# ZYX Zyxin in Cavia porcellus

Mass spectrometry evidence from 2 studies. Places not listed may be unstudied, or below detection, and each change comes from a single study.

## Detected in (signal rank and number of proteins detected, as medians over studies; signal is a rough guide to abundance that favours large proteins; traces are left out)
  sclera: rank 2500 of 6100 (1 study)
  choroid: rank 2900 of 6700 (1 study)

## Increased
  aortic constriction plus isoproterenol heart failure vs sham control [left ventricle free wall of guinea pig hearts]: 1.4× (n=4)